Plasmodium falciparum PF3D7_0822300 (Small nuclear ribonucleoprotein G)

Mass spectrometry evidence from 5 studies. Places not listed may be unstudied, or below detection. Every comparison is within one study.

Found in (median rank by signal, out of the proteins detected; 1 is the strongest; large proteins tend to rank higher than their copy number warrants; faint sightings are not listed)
- gametocytes — rank 390 of 4300 (1 study)
- asexual blood stage (Plasmodium falciparum with Homo sapiens) — rank 840 of 5900 (1 study)
- cultured cells (Plasmodium falciparum with Homo sapiens) — rank 560 of 2500 (1 study)
- cultured cells — rank 760 of 3800 (2 studies, 460 to 1100)
- stage V gametocytes — rank 910 of 2300 (1 study)